# Glycine max LOC100813605 (GTP-binding nuclear protein)

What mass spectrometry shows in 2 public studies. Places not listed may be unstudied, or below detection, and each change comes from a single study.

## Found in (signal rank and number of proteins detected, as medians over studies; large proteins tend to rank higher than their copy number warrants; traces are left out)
- tofu  #99 of 1300 (1 study)
- radicle  #150 of 3100 (1 study)
- miso (microbial community with Glycine max)  #170 of 1200 (1 study)
- tempeh (microbial community with Glycine max)  #280 of 1100 (1 study)